## Mfrp (Membrane frizzled-related protein) in Mus musculus

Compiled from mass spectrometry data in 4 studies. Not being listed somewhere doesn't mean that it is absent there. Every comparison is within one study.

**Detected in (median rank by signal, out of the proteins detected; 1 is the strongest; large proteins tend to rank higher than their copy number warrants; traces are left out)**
* cerebrospinal fluid  no. 1200 of 1900 (1 study)
* brain endothelial cells  no. 3600 of 5800 (2 studies, 3000 to 4300)
* retina  no. 5000 of 7700 (1 study)